TXNRD1 – thioredoxin-disulfide reductase in Macaca fascicularis

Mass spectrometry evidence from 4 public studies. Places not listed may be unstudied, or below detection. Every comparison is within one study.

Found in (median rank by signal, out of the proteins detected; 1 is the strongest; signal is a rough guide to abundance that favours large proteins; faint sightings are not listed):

  spinal cord — no. 430 of 5200 (1 study)
  cerebral cortex — no. 630 of 5300 (1 study)
  sperm — no. 880 of 1500 (1 study)
  liver — no. 2400 of 4300 (1 study)

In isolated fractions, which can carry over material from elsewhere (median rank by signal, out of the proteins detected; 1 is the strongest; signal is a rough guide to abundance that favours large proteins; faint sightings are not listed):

  cerebral cortex, synaptosomes — no. 1700 of 7900 (1 study)